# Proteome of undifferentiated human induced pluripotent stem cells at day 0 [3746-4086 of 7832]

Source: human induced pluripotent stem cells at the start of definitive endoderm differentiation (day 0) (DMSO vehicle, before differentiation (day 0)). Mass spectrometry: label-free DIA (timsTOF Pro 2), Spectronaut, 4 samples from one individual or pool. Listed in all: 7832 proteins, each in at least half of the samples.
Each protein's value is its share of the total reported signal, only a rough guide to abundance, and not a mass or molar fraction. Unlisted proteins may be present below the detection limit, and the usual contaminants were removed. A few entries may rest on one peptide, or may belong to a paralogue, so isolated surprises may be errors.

3746. RAB12, Ras-related protein Rab-12 [Q6IQ22]  40 ppm
3747. YTHDC2, 3'-5' RNA helicase YTHDC2 [Q9H6S0]  40 ppm
3748. RAB30, Ras-related protein Rab-30 [Q15771]  40 ppm
3749. PINX1, PIN2/TERF1-interacting telomerase inhibitor 1 [Q96BK5]  40 ppm
3750. GINS3, DNA replication complex GINS protein PSF3 [Q9BRX5]  40 ppm
3751. PPM1F, Protein phosphatase 1F [P49593]  40 ppm
3752. GRK2, Beta-adrenergic receptor kinase 1 [P25098]  40 ppm
3753. OSBP, Oxysterol-binding protein 1 [P22059]  40 ppm
3754. DMAC2, Distal membrane-arm assembly complex protein 2 [Q9NW81]  40 ppm
3755. QSOX2, Sulfhydryl oxidase 2 [Q6ZRP7]  40 ppm
3756. ERVH48-1, Suppressyn [M5A8F1]  40 ppm
3757. CC2D1A, Coiled-coil and C2 domain-containing protein 1A [Q6P1N0]  40 ppm
3758. KLC2, Kinesin light chain 2 [Q9H0B6]  40 ppm
3759. EPB41L1, Band 4.1-like protein 1 [Q9H4G0]  40 ppm
3760. NAT14, Probable N-acetyltransferase 14 [Q8WUY8]  40 ppm
3761. SSTR2, Somatostatin receptor type 2 [P30874]  40 ppm
3762. ZNF618, Zinc finger protein 618 [Q5T7W0]  40 ppm
3763. ASAP3, Arf-GAP with SH3 domain, ANK repeat and PH domain-containing protein 3 [Q8TDY4]  40 ppm
3764. LAMB2, Laminin subunit beta-2 [P55268]  40 ppm
3765. KCTD14, BTB/POZ domain-containing protein KCTD14 [Q9BQ13]  40 ppm
3766. TMEM106B, Transmembrane protein 106B [Q9NUM4]  40 ppm
3767. AMMECR1L, AMMECR1-like protein [Q6DCA0]  40 ppm
3768. UBE2B, Ubiquitin-conjugating enzyme E2 B [P63146]  40 ppm
3769. KLHL4, Kelch-like protein 4 [Q9C0H6]  40 ppm
3770. ALDH5A1, Succinate-semialdehyde dehydrogenase, mitochondrial [P51649]  40 ppm
3771. SSH3, Protein phosphatase Slingshot homolog 3 [Q8TE77]  40 ppm
3772. ACOT1, Acyl-coenzyme A thioesterase 1 [Q86TX2]  40 ppm
3773. DNM3, Dynamin-3 [Q9UQ16]  40 ppm
3774. AAK1, AP2-associated protein kinase 1 [Q2M2I8]  40 ppm
3775. CCDC86, Coiled-coil domain-containing protein 86 [Q9H6F5]  40 ppm
3776. NAGLU, Alpha-N-acetylglucosaminidase [P54802]  40 ppm
3777. SUMF1, Formylglycine-generating enzyme [Q8NBK3]  40 ppm
3778. ELMO3, Engulfment and cell motility protein 3 [Q96BJ8]  40 ppm
3779. MPHOSPH6, M-phase phosphoprotein 6 [Q99547]  40 ppm
3780. DRG2, Developmentally-regulated GTP-binding protein 2 [P55039]  40 ppm
3781. MVB12A, Multivesicular body subunit 12A [Q96EY5]  40 ppm
3782. GRB10, Growth factor receptor-bound protein 10 [Q13322]  40 ppm
3783. PPP2R1B, Serine/threonine-protein phosphatase 2A 65 kDa regulatory subunit A beta isoform [P30154]  40 ppm
3784. CDCA5, Sororin [Q96FF9]  40 ppm
3785. PHACTR4, Phosphatase and actin regulator 4 [Q8IZ21]  40 ppm
3786. TMEM256, Transmembrane protein 256 [Q8N2U0]  40 ppm
3787. NIPBL, Nipped-B-like protein [Q6KC79]  40 ppm
3788. CDK5RAP2, CDK5 regulatory subunit-associated protein 2 [Q96SN8]  40 ppm
3789. ARIH1, E3 ubiquitin-protein ligase ARIH1 [Q9Y4X5]  40 ppm
3790. GGA1, ADP-ribosylation factor-binding protein GGA1 [Q9UJY5]  40 ppm
3791. RBMXL1, RNA binding motif protein, X-linked-like-1 [Q96E39]  40 ppm
3792. ANKZF1, tRNA endonuclease ANKZF1 [Q9H8Y5]  40 ppm
3793. NRBF2, Nuclear receptor-binding factor 2 [Q96F24]  40 ppm
3794. MTCL1, Microtubule cross-linking factor 1 [Q9Y4B5]  40 ppm
3795. CWF19L1, CWF19-like protein 1 [Q69YN2]  40 ppm
3796. NDUFB5, NADH dehydrogenase [ubiquinone] 1 beta subcomplex subunit 5, mitochondrial [O43674]  40 ppm
3797. ELMO2, Engulfment and cell motility protein 2 [Q96JJ3]  40 ppm
3798. NUCKS1, Nuclear ubiquitous casein and cyclin-dependent kinase substrate 1 [Q9H1E3]  40 ppm
3799. FLT1, Vascular endothelial growth factor receptor 1 [P17948]  40 ppm
3800. MICU1, Calcium uptake protein 1, mitochondrial [Q9BPX6]  40 ppm
3801. EDIL3, EGF-like repeat and discoidin I-like domain-containing protein 3 [O43854]  40 ppm
3802. METTL21A, Protein N-lysine methyltransferase METTL21A [Q8WXB1]  39 ppm
3803. KDM2A, Lysine-specific demethylase 2A [Q9Y2K7]  39 ppm
3804. UBE3C, Ubiquitin-protein ligase E3C [Q15386]  39 ppm
3805. HSD17B8, (3R)-3-hydroxyacyl-CoA dehydrogenase [Q92506]  39 ppm
3806. ABHD11, sn-1-specific diacylglycerol lipase ABHD11 [Q8NFV4]  39 ppm
3807. FLAD1, FAD synthase [Q8NFF5]  39 ppm
3808. RAB5B, Ras-related protein Rab-5B [P61020]  39 ppm
3809. THOC5, THO complex subunit 5 [Q13769]  39 ppm
3810. MRPL51, Large ribosomal subunit protein mL51 [Q4U2R6]  39 ppm
3811. CDC42EP4, Cdc42 effector protein 4 [Q9H3Q1]  39 ppm
3812. RFC2, Replication factor C subunit 2 [P35250]  39 ppm
3813. DNAJC10, DnaJ homolog subfamily C member 10 [Q8IXB1]  39 ppm
3814. COL6A2, Collagen alpha-2(VI) chain [P12110]  39 ppm
3815. RPF2, Ribosome production factor 2 homolog [Q9H7B2]  39 ppm
3816. UNK, RING finger protein unkempt homolog [Q9C0B0]  39 ppm
3817. ZMPSTE24, CAAX prenyl protease 1 homolog [O75844]  39 ppm
3818. SMARCD3, SWI/SNF-related matrix-associated actin-dependent regulator of chromatin subfamily D member 3 [Q6STE5]  39 ppm
3819. VAV2, Guanine nucleotide exchange factor VAV2 [P52735]  39 ppm
3820. UBQLN4, Ubiquilin-4 [Q9NRR5]  39 ppm
3821. SKA3, Spindle and kinetochore-associated protein 3 [Q8IX90]  39 ppm
3822. MIOS, GATOR2 complex protein MIOS [Q9NXC5]  39 ppm
3823. TDP1, Tyrosyl-DNA phosphodiesterase 1 [Q9NUW8]  39 ppm
3824. YY1, Transcriptional repressor protein YY1 [P25490]  39 ppm
3825. NOPCHAP1, NOP protein chaperone 1 [Q8N5I9]  39 ppm
3826. TOR1A, Torsin-1A [O14656]  39 ppm
3827. ARL1, ADP-ribosylation factor-like protein 1 [P40616]  39 ppm
3828. EIF1AD, Probable RNA-binding protein EIF1AD [Q8N9N8]  39 ppm
3829. ATL3, Atlastin-3 [Q6DD88]  39 ppm
3830. RANBP9, Ran-binding protein 9 [Q96S59]  39 ppm
3831. PITPNC1, Cytoplasmic phosphatidylinositol transfer protein 1 [Q9UKF7]  39 ppm
3832. ELP5, Elongator complex protein 5 [Q8TE02]  39 ppm
3833. CNOT10, CCR4-NOT transcription complex subunit 10 [Q9H9A5]  39 ppm
3834. PSAPL1, Proactivator polypeptide-like 1 [Q6NUJ1]  39 ppm
3835. RPP25, Ribonuclease P protein subunit p25 [Q9BUL9]  39 ppm
3836. B4GAT1, Beta-1,4-glucuronyltransferase 1 [O43505]  39 ppm
3837. TOM1, Target of Myb1 membrane trafficking protein [O60784]  39 ppm
3838. CARNMT1, Carnosine N-methyltransferase [Q8N4J0]  39 ppm
3839. SLC38A2, Sodium-coupled neutral amino acid symporter 2 [Q96QD8]  39 ppm
3840. SSBP3, Single-stranded DNA-binding protein 3 [Q9BWW4]  39 ppm
3841. PLCH1, 1-phosphatidylinositol 4,5-bisphosphate phosphodiesterase eta-1 [Q4KWH8]  39 ppm
3842. RAB39B, Ras-related protein Rab-39B [Q96DA2]  39 ppm
3843. LNPK, Endoplasmic reticulum junction formation protein lunapark [Q9C0E8]  39 ppm
3844. TTLL4, Tubulin monoglutamylase TTLL4 [Q14679]  39 ppm
3845. CARS2, Probable cysteine--tRNA ligase, mitochondrial [Q9HA77]  39 ppm
3846. DUSP12, Dual specificity protein phosphatase 12 [Q9UNI6]  39 ppm
3847. CAMSAP3, Calmodulin-regulated spectrin-associated protein 3 [Q9P1Y5]  39 ppm
3848. NDUFS6, NADH dehydrogenase [ubiquinone] iron-sulfur protein 6, mitochondrial [O75380]  39 ppm
3849. BUB1B, Mitotic checkpoint serine/threonine-protein kinase BUB1 beta [O60566]  39 ppm
3850. NCAPG2, Condensin-2 complex subunit G2 [Q86XI2]  39 ppm
3851. CNP, 2',3'-cyclic-nucleotide 3'-phosphodiesterase [P09543]  39 ppm
3852. MCM3AP, Germinal-center associated nuclear protein [O60318]  39 ppm
3853. KATNA1, Katanin p60 ATPase-containing subunit A1 [O75449]  39 ppm
3854. MRPL12, Large ribosomal subunit protein bL12m [P52815]  39 ppm
3855. SLC30A1, Proton-coupled zinc antiporter SLC30A1 [Q9Y6M5]  39 ppm
3856. PDLIM4, PDZ and LIM domain protein 4 [P50479]  39 ppm
3857. AFG2B, ATPase family gene 2 protein homolog B [Q9BVQ7]  39 ppm
3858. NMRAL1, NmrA-like family domain-containing protein 1 [Q9HBL8]  39 ppm
3859. RBM7, RNA-binding protein 7 [Q9Y580]  39 ppm
3860. DYM, Dymeclin [Q7RTS9]  39 ppm
3861. SMC6, Structural maintenance of chromosomes protein 6 [Q96SB8]  39 ppm
3862. NEU1, Sialidase-1 [Q99519]  39 ppm
3863. CPSF4, Cleavage and polyadenylation specificity factor subunit 4 [O95639]  39 ppm
3864. MEN1, Menin [O00255]  39 ppm
3865. PHF3, PHD finger protein 3 [Q92576]  39 ppm
3866. AKAP8, A-kinase anchor protein 8 [O43823]  39 ppm
3867. AGRN, Agrin [O00468]  39 ppm
3868. DNAJC21, DnaJ homolog subfamily C member 21 [Q5F1R6]  39 ppm
3869. TTC17, Tetratricopeptide repeat protein 17 [Q96AE7]  39 ppm
3870. SNX17, Sorting nexin-17 [Q15036]  39 ppm
3871. TCF7L1, Transcription factor 7-like 1 [Q9HCS4]  39 ppm
3872. UNG, Uracil-DNA glycosylase [P13051]  39 ppm
3873. FHL2, Four and a half LIM domains protein 2 [Q14192]  39 ppm
3874. GLRX5, Glutaredoxin-related protein 5, mitochondrial [Q86SX6]  39 ppm
3875. ATRX, Transcriptional regulator ATRX [P46100]  39 ppm
3876. RBM15, RNA-binding protein 15 [Q96T37]  39 ppm
3877. PIGK, GPI-anchor transamidase [Q92643]  39 ppm
3878. RWDD1, RWD domain-containing protein 1 [Q9H446]  38 ppm
3879. WDR74, WD repeat-containing protein 74 [Q6RFH5]  38 ppm
3880. ISG15, Ubiquitin-like protein ISG15 [P05161]  38 ppm
3881. METTL5, rRNA N(6)-adenosine-methyltransferase METTL5 [Q9NRN9]  38 ppm
3882. SPCS2, Signal peptidase complex subunit 2 [Q15005]  38 ppm
3883. NDUFS4, NADH dehydrogenase [ubiquinone] iron-sulfur protein 4, mitochondrial [O43181]  38 ppm
3884. UBE2T, Ubiquitin-conjugating enzyme E2 T [Q9NPD8]  38 ppm
3885. TPMT, Thiopurine S-methyltransferase [P51580]  38 ppm
3886. NEK3, Serine/threonine-protein kinase Nek3 [P51956]  38 ppm
3887. KLHL12, Kelch-like protein 12 [Q53G59]  38 ppm
3888. ANLN, Anillin [Q9NQW6]  38 ppm
3889. RIOX1, Ribosomal oxygenase 1 [Q9H6W3]  38 ppm
3890. DPCD, Protein DPCD [Q9BVM2]  38 ppm
3891. TAF2, Transcription initiation factor TFIID subunit 2 [Q6P1X5]  38 ppm
3892. NDUFB7, NADH dehydrogenase [ubiquinone] 1 beta subcomplex subunit 7 [P17568]  38 ppm
3893. NOM1, Nucleolar MIF4G domain-containing protein 1 [Q5C9Z4]  38 ppm
3894. TADA3, Transcriptional adapter 3 [O75528]  38 ppm
3895. ABCB7, Iron-sulfur clusters transporter ABCB7, mitochondrial [O75027]  38 ppm
3896. MAGI1, Membrane-associated guanylate kinase, WW and PDZ domain-containing protein 1 [Q96QZ7]  38 ppm
3897. STAG1, Cohesin subunit SA-1 [Q8WVM7]  38 ppm
3898. CGNL1, Cingulin-like protein 1 [Q0VF96]  38 ppm
3899. SLC25A10, Mitochondrial dicarboxylate carrier [Q9UBX3]  38 ppm
3900. TMEM258, Dolichyl-diphosphooligosaccharide--protein glycosyltransferase subunit TMEM258 [P61165]  38 ppm
3901. B3GNT2, N-acetyllactosaminide beta-1,3-N-acetylglucosaminyltransferase 2 [Q9NY97]  38 ppm
3902. DHRS1, Dehydrogenase/reductase SDR family member 1 [Q96LJ7]  38 ppm
3903. ANKLE1, Ankyrin repeat and LEM domain-containing protein 1 [Q8NAG6]  38 ppm
3904. MPC2, Mitochondrial pyruvate carrier 2 [O95563]  38 ppm
3905. NHSL3, NHS-like protein 3 [Q9P206]  38 ppm
3906. MARK3, MAP/microtubule affinity-regulating kinase 3 [P27448]  38 ppm
3907. FAM91A1, Protein FAM91A1 [Q658Y4]  38 ppm
3908. AMBRA1, Activating molecule in BECN1-regulated autophagy protein 1 [Q9C0C7]  38 ppm
3909. ARID4A, AT-rich interactive domain-containing protein 4A [P29374]  38 ppm
3910. PMF1, Polyamine-modulated factor 1 [Q6P1K2]  38 ppm
3911. TOLLIP, Toll-interacting protein [Q9H0E2]  38 ppm
3912. DNAJC17, DnaJ homolog subfamily C member 17 [Q9NVM6]  38 ppm
3913. ITGA5, Integrin alpha-5 [P08648]  38 ppm
3914. MCAT, Malonyl-CoA-acyl carrier protein transacylase, mitochondrial [Q8IVS2]  38 ppm
3915. FGF17, Fibroblast growth factor 17 [O60258]  38 ppm
3916. MELK, Maternal embryonic leucine zipper kinase [Q14680]  38 ppm
3917. EIPR1, EARP and GARP complex-interacting protein 1 [Q53HC9]  38 ppm
3918. UCKL1, Uridine-cytidine kinase-like 1 [Q9NWZ5]  38 ppm
3919. UAP1L1, UDP-N-acetylhexosamine pyrophosphorylase-like protein 1 [Q3KQV9]  38 ppm
3920. MYO9B, Unconventional myosin-IXb [Q13459]  38 ppm
3921. MRPL14, Large ribosomal subunit protein uL14m [Q6P1L8]  38 ppm
3922. VWA8, von Willebrand factor A domain-containing protein 8 [A3KMH1]  38 ppm
3923. TFIP11, Tuftelin-interacting protein 11 [Q9UBB9]  38 ppm
3924. OTULIN, Ubiquitin thioesterase otulin [Q96BN8]  38 ppm
3925. SRSF4, Serine/arginine-rich splicing factor 4 [Q08170]  38 ppm
3926. XPNPEP3, Xaa-Pro aminopeptidase 3 [Q9NQH7]  38 ppm
3927. BCL2L13, Bcl-2-like protein 13 [Q9BXK5]  38 ppm
3928. DCHS1, Protocadherin-16 [Q96JQ0]  38 ppm
3929. DUS2, tRNA-dihydrouridine(20) synthase [NAD(P)+]-like [Q9NX74]  38 ppm
3930. SRFBP1, Serum response factor-binding protein 1 [Q8NEF9]  38 ppm
3931. POLR3A, DNA-directed RNA polymerase III subunit RPC1 [O14802]  38 ppm
3932. BRSK2, Serine/threonine-protein kinase BRSK2 [Q8IWQ3]  38 ppm
3933. STOM, Stomatin [P27105]  38 ppm
3934. ACBD3, Golgi resident protein GCP60 [Q9H3P7]  38 ppm
3935. ZNF143, Zinc finger protein 143 [P52747]  38 ppm
3936. ZFYVE21, Zinc finger FYVE domain-containing protein 21 [Q9BQ24]  38 ppm
3937. RFLNB, Refilin-B [Q8N5W9]  38 ppm
3938. TLCD1, TLC domain-containing protein 1 [Q96CP7]  38 ppm
3939. EHMT1, Histone-lysine N-methyltransferase EHMT1 [Q9H9B1]  38 ppm
3940. RBM27, RNA-binding protein 27 [Q9P2N5]  38 ppm
3941. QPCTL, Glutaminyl-peptide cyclotransferase-like protein [Q9NXS2]  38 ppm
3942. MAP2K4, Dual specificity mitogen-activated protein kinase kinase 4 [P45985]  38 ppm
3943. PYCR3, Pyrroline-5-carboxylate reductase 3 [Q53H96]  38 ppm
3944. MFF, Mitochondrial fission factor [Q9GZY8]  38 ppm
3945. TP53RK, EKC/KEOPS complex subunit TP53RK [Q96S44]  38 ppm
3946. UBA5, Ubiquitin-like modifier-activating enzyme 5 [Q9GZZ9]  38 ppm
3947. FGFBP1, Fibroblast growth factor-binding protein 1 [Q14512]  38 ppm
3948. CCZ1B/CCZ1, Vacuolar fusion protein CCZ1 homolog B [P86790]  38 ppm
3949. SEC14L1, SEC14-like protein 1 [Q92503]  38 ppm
3950. TIMELESS, Protein timeless homolog [Q9UNS1]  38 ppm
3951. LXN, Latexin [Q9BS40]  38 ppm
3952. HSPB8, Heat shock protein beta-8 [Q9UJY1]  38 ppm
3953. TRIM3, Tripartite motif-containing protein 3 [O75382]  37 ppm
3954. P3H2, Prolyl 3-hydroxylase 2 [Q8IVL5]  37 ppm
3955. NARF, Nuclear prelamin A recognition factor [Q9UHQ1]  37 ppm
3956. VRK1, Serine/threonine-protein kinase VRK1 [Q99986]  37 ppm
3957. NDUFB1, NADH dehydrogenase [ubiquinone] 1 beta subcomplex subunit 1 [O75438]  37 ppm
3958. FKBP1B, Peptidyl-prolyl cis-trans isomerase FKBP1B [P68106]  37 ppm
3959. SPAST, Spastin [Q9UBP0]  37 ppm
3960. NRBP1, Nuclear receptor-binding protein [Q9UHY1]  37 ppm
3961. MAP2, Microtubule-associated protein 2 [P11137]  37 ppm
3962. KCTD9, BTB/POZ domain-containing protein KCTD9 [Q7L273]  37 ppm
3963. FDX1, Adrenodoxin, mitochondrial [P10109]  37 ppm
3964. B3GAT3, Galactosylgalactosylxylosylprotein 3-beta-glucuronosyltransferase 3 [O94766]  37 ppm
3965. CDK5, Cyclin-dependent kinase 5 [Q00535]  37 ppm
3966. TTI2, TELO2-interacting protein 2 [Q6NXR4]  37 ppm
3967. SLC30A9, Proton-coupled zinc antiporter SLC30A9, mitochondrial [Q6PML9]  37 ppm
3968. HACL1, 2-hydroxyacyl-CoA lyase 1 [Q9UJ83]  37 ppm
3969. ZCCHC7, Zinc finger CCHC domain-containing protein 7 [Q8N3Z6]  37 ppm
3970. CASP6, Caspase-6 [P55212]  37 ppm
3971. HACD2, Very-long-chain (3R)-3-hydroxyacyl-CoA dehydratase 2 [Q6Y1H2]  37 ppm
3972. GPRASP3, G protein-coupled receptor associated sorting protein 3 [Q6PI77]  37 ppm
3973. NFATC2IP, NFATC2-interacting protein [Q8NCF5]  37 ppm
3974. EXOC8, Exocyst complex component 8 [Q8IYI6]  37 ppm
3975. CDK5RAP1, Mitochondrial tRNA methylthiotransferase CDK5RAP1 [Q96SZ6]  37 ppm
3976. C6orf120, UPF0669 protein C6orf120 [Q7Z4R8]  37 ppm
3977. SNAP29, Synaptosomal-associated protein 29 [O95721]  37 ppm
3978. EXD2, Exonuclease 3'-5' domain-containing protein 2 [Q9NVH0]  37 ppm
3979. PHLDB1, Pleckstrin homology-like domain family B member 1 [Q86UU1]  37 ppm
3980. TMED8, Protein TMED8 [Q6PL24]  37 ppm
3981. PPP1R21, Protein phosphatase 1 regulatory subunit 21 [Q6ZMI0]  37 ppm
3982. MLF2, Myeloid leukemia factor 2 [Q15773]  37 ppm
3983. GABARAP, Gamma-aminobutyric acid receptor-associated protein [O95166]  37 ppm
3984. NAA40, N-alpha-acetyltransferase 40 [Q86UY6]  37 ppm
3985. SPG21, Maspardin [Q9NZD8]  37 ppm
3986. EMC10, ER membrane protein complex subunit 10 [Q5UCC4]  37 ppm
3987. VCPIP1, Deubiquitinating protein VCPIP1 [Q96JH7]  37 ppm
3988. RSL24D1, Probable ribosome biogenesis protein RLP24 [Q9UHA3]  37 ppm
3989. BIRC5, Baculoviral IAP repeat-containing protein 5 [O15392]  37 ppm
3990. VPS18, Vacuolar protein sorting-associated protein 18 homolog [Q9P253]  37 ppm
3991. PLEKHO2, Pleckstrin homology domain-containing family O member 2 [Q8TD55]  37 ppm
3992. COPS7B, COP9 signalosome complex subunit 7b [Q9H9Q2]  37 ppm
3993. ELMOD2, ELMO domain-containing protein 2 [Q8IZ81]  37 ppm
3994. SCARB2, Lysosome membrane protein 2 [Q14108]  37 ppm
3995. TBK1, Serine/threonine-protein kinase TBK1 [Q9UHD2]  37 ppm
3996. PPIF, Peptidyl-prolyl cis-trans isomerase F, mitochondrial [P30405]  37 ppm
3997. NUBP1, Cytosolic Fe-S cluster assembly factor NUBP1 [P53384]  37 ppm
3998. BUD31, Protein BUD31 homolog [P41223]  37 ppm
3999. BST2, Bone marrow stromal antigen 2 [Q10589]  37 ppm
4000. BCL10, B-cell lymphoma/leukemia 10 [O95999]  37 ppm
4001. FOXK1, Forkhead box protein K1 [P85037]  37 ppm
4002. DYNLT2B, Dynein light chain Tctex-type protein 2B [Q8WW35]  37 ppm
4003. WDR91, WD repeat-containing protein 91 [A4D1P6]  37 ppm
4004. CYB5R1, NADH-cytochrome b5 reductase 1 [Q9UHQ9]  37 ppm
4005. RBBP6, E3 ubiquitin-protein ligase RBBP6 [Q7Z6E9]  37 ppm
4006. MYCBP, c-Myc-binding protein [Q99417]  37 ppm
4007. TSEN2, tRNA-splicing endonuclease subunit Sen2 [Q8NCE0]  37 ppm
4008. TMEM68, DGAT1/2-independent enzyme synthesizing storage lipids [Q96MH6]  37 ppm
4009. FMR1, Fragile X messenger ribonucleoprotein 1 [Q06787]  37 ppm
4010. SERINC5, Serine incorporator 5 [Q86VE9]  37 ppm
4011. IKBKG, NF-kappa-B essential modulator [Q9Y6K9]  37 ppm
4012. SH3BP4, SH3 domain-binding protein 4 [Q9P0V3]  37 ppm
4013. ITSN2, Intersectin-2 [Q9NZM3]  37 ppm
4014. ZFYVE26, Zinc finger FYVE domain-containing protein 26 [Q68DK2]  37 ppm
4015. MAD1L1, Mitotic spindle assembly checkpoint protein MAD1 [Q9Y6D9]  37 ppm
4016. CEMIP2, Cell surface hyaluronidase CEMIP2 [Q9UHN6]  37 ppm
4017. TMEM63A, Mechanosensitive cation channel TMEM63A [O94886]  37 ppm
4018. PHLDB2, Pleckstrin homology-like domain family B member 2 [Q86SQ0]  37 ppm
4019. RELCH, RAB11-binding protein RELCH [Q9P260]  37 ppm
4020. CERS2, Ceramide synthase 2 [Q96G23]  37 ppm
4021. MRM3, rRNA methyltransferase 3, mitochondrial [Q9HC36]  37 ppm
4022. MB21D2, Nucleotidyltransferase MB21D2 [Q8IYB1]  37 ppm
4023. CDC16, Cell division cycle protein 16 homolog [Q13042]  37 ppm
4024. FAM184A, Protein FAM184A [Q8NB25]  37 ppm
4025. MTMR12, Myotubularin-related protein 12 [Q9C0I1]  37 ppm
4026. OTUD6B, Deubiquitinase OTUD6B [Q8N6M0]  37 ppm
4027. SMG8, Nonsense-mediated mRNA decay factor SMG8 [Q8ND04]  37 ppm
4028. ACP2, Lysosomal acid phosphatase [P11117]  37 ppm
4029. PPP1R10, Serine/threonine-protein phosphatase 1 regulatory subunit 10 [Q96QC0]  37 ppm
4030. RHOB, Rho-related GTP-binding protein RhoB [P62745]  37 ppm
4031. MAPK7, Mitogen-activated protein kinase 7 [Q13164]  37 ppm
4032. ARHGAP35, Rho GTPase-activating protein 35 [Q9NRY4]  37 ppm
4033. RRP7A, Ribosomal RNA-processing protein 7 homolog A [Q9Y3A4]  36 ppm
4034. COL26A1, Collagen alpha-1(XXVI) chain [Q96A83]  36 ppm
4035. KTI12, Protein KTI12 homolog [Q96EK9]  36 ppm
4036. DARS2, Aspartate--tRNA ligase, mitochondrial [Q6PI48]  36 ppm
4037. RNF40, E3 ubiquitin-protein ligase BRE1B [O75150]  36 ppm
4038. GNB4, Guanine nucleotide-binding protein subunit beta-4 [Q9HAV0]  36 ppm
4039. GPC1, Glypican-1 [P35052]  36 ppm
4040. SLU7, Pre-mRNA-splicing factor SLU7 [O95391]  36 ppm
4041. LDB1, LIM domain-binding protein 1 [Q86U70]  36 ppm
4042. PON2, Serum paraoxonase/arylesterase 2 [Q15165]  36 ppm
4043. TRIOBP, TRIO and F-actin-binding protein [Q9H2D6]  36 ppm
4044. CHL1, Neural cell adhesion molecule L1-like protein [O00533]  36 ppm
4045. ADAMTS7, A disintegrin and metalloproteinase with thrombospondin motifs 7 [Q9UKP4]  36 ppm
4046. ANK2, Ankyrin-2 [Q01484]  36 ppm
4047. ARMCX2, Armadillo repeat-containing X-linked protein 2 [Q7L311]  36 ppm
4048. PRKCZ, Protein kinase C zeta type [Q05513]  36 ppm
4049. PPP6R2, Serine/threonine-protein phosphatase 6 regulatory subunit 2 [O75170]  36 ppm
4050. POLI, DNA polymerase iota [Q9UNA4]  36 ppm
4051. TTC1, Tetratricopeptide repeat protein 1 [Q99614]  36 ppm
4052. ARHGEF40, Rho guanine nucleotide exchange factor 40 [Q8TER5]  36 ppm
4053. HCCS, Holocytochrome c-type synthase [P53701]  36 ppm
4054. PIAS4, E3 SUMO-protein ligase PIAS4 [Q8N2W9]  36 ppm
4055. VAC14, Protein VAC14 homolog [Q08AM6]  36 ppm
4056. WDR45B, WD repeat domain phosphoinositide-interacting protein 3 [Q5MNZ6]  36 ppm
4057. PKN2, Serine/threonine-protein kinase N2 [Q16513]  36 ppm
4058. BICD2, Protein bicaudal D homolog 2 [Q8TD16]  36 ppm
4059. ARIH2, E3 ubiquitin-protein ligase ARIH2 [O95376]  36 ppm
4060. KDM5D, Lysine-specific demethylase 5D [Q9BY66]  36 ppm
4061. CMTM6, CKLF-like MARVEL transmembrane domain-containing protein 6 [Q9NX76]  36 ppm
4062. GPR89A/GPR89B, Golgi pH regulator A [B7ZAQ6]  36 ppm
4063. MEAF6, Chromatin modification-related protein MEAF6 [Q9HAF1]  36 ppm
4064. PIGG, GPI ethanolamine phosphate transferase 2, catalytic subunit [Q5H8A4]  36 ppm
4065. BIRC6, Dual E2 ubiquitin-conjugating enzyme/E3 ubiquitin-protein ligase BIRC6 [Q9NR09]  36 ppm
4066. GLUL, Glutamine synthetase [P15104]  36 ppm
4067. PITRM1, Presequence protease, mitochondrial [Q5JRX3]  36 ppm
4068. MGA, MAX gene-associated protein [Q8IWI9]  36 ppm
4069. COPS8, COP9 signalosome complex subunit 8 [Q99627]  36 ppm
4070. SNF8, Vacuolar-sorting protein SNF8 [Q96H20]  36 ppm
4071. SUFU, Suppressor of fused homolog [Q9UMX1]  36 ppm
4072. WDR54, WD repeat-containing protein 54 [Q9H977]  36 ppm
4073. MASTL, Serine/threonine-protein kinase greatwall [Q96GX5]  36 ppm
4074. COX16, Cytochrome c oxidase assembly protein COX16 homolog, mitochondrial [Q9P0S2]  36 ppm
4075. RPP38, Ribonuclease P protein subunit p38 [P78345]  36 ppm
4076. RAB4A, Ras-related protein Rab-4A [P20338]  36 ppm
4077. CCNA2, Cyclin-A2 [P20248]  36 ppm
4078. HMMR, Hyaluronan mediated motility receptor [O75330]  36 ppm
4079. ZNF428, Zinc finger protein 428 [Q96B54]  36 ppm
4080. FAM177A1, Protein FAM177A1 [Q8N128]  36 ppm
4081. TSPAN6, Tetraspanin-6 [O43657]  36 ppm
4082. USP4, Ubiquitin carboxyl-terminal hydrolase 4 [Q13107]  36 ppm
4083. TOMM20, Mitochondrial import receptor subunit TOM20 homolog [Q15388]  36 ppm
4084. YEATS4, YEATS domain-containing protein 4 [O95619]  36 ppm
4085. TOE1, Target of EGR1 protein 1 [Q96GM8]  36 ppm
4086. FAM169A, Soluble lamin-associated protein of 75 kDa [Q9Y6X4]  36 ppm